A0A0K8RKW5, 60S ribosomal protein L13 in Ixodes ricinus

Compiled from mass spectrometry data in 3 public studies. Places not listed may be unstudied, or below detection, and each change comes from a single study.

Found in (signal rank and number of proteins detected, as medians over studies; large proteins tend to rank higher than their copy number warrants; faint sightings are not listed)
  midgut — #430 of 820 (3 studies, 210 to 450)

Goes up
  two days of feeding vs unfed [midgut of Ixodes ricinus nymphs]: 2.7× (n=3)
  1 day of feeding vs unfed [midgut of adult female Ixodes ricinus ticks]: 3.9× (n=3)
  3 days of feeding vs unfed [midgut of adult female Ixodes ricinus ticks]: 5.6× (n=3)
  6 days after detachment vs unfed [midgut of adult female Ixodes ricinus ticks]: 3.1× (n=3)